Competition by the phosphonate JB-128 for JB-159 probe labelling in Plasmodium falciparum 3D7

This is a competitive activity-based protein profiling experiment in Plasmodium falciparum 3D7. Parasite proteins were pre-treated with the mixed alkyl/aryl phosphonate JB-128 or with vehicle, then labelled with the alkyne probe JB-159 and enriched through click chemistry and streptavidin pull-down. Serine hydrolases already bound by JB-128 cannot react with the probe and are recovered less.

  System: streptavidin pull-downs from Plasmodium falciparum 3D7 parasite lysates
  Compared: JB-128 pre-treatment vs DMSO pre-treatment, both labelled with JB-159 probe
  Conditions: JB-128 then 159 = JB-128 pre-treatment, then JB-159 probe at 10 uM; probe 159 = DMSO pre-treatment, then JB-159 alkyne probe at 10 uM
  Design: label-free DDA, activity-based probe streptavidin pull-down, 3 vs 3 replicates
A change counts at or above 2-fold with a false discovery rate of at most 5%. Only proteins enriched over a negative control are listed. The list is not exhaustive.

Of 78 proteins compared, 1 was higher and 2 lower in “JB-128 then 159” than in “probe 159”.

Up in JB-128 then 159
gene	protein name	fold	consistent replicates	q
PF3D7_0532300	PRESAN domain-containing protein	2.2-fold	3/3	0.001

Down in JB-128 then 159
gene	protein name	fold	consistent replicates	q
PF3D7_1120400	Alpha/beta hydrolase fold domain containing protein, putative	26-fold	3/3	6e-07
PF3D7_0709700	Prodrug activation and resistance esterase	2.1-fold	3/3	8e-05

Probe labelling of an alpha/beta hydrolase fold protein (PF3D7_1120400) is almost abolished by JB-128 pre-treatment, and labelling of the prodrug activation and resistance esterase falls more modestly. This makes the alpha/beta hydrolase a candidate target of JB-128. The small rise in a PRESAN domain-containing protein has no obvious link to hydrolase binding.